TG 22:6_40:2

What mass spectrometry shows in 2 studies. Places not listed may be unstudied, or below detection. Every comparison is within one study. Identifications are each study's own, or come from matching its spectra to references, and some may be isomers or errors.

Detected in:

liver (Mus musculus): 1 study
liver tumor (Mus musculus): 1 study

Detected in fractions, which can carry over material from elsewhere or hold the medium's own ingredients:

SH-SY5Y cells, endolysosomes (Homo sapiens): 1 study

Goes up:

liver of adult male C57BL/6N mice | high fat diet vs control diet, both PBS injected | 7× (n=4)